Title: Mycobacterium tuberculosis rplQ – Large ribosomal subunit protein bL17 [P9WHD3]

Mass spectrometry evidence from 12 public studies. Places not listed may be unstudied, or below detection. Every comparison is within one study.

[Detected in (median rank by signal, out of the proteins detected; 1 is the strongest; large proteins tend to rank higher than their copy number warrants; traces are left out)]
cultured cells | #280 of 2000 (11 studies, middle half 130 to 340)

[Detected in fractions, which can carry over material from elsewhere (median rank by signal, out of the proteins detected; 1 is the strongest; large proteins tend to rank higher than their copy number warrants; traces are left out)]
cultured cells, inner membrane domain | #10 of 570 (1 study)

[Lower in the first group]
cell lysate of Mycobacterium tuberculosis clinical isolate S169 cultures; acid stress pH 4.5 vs pH 6.5: 1.7× (n=3)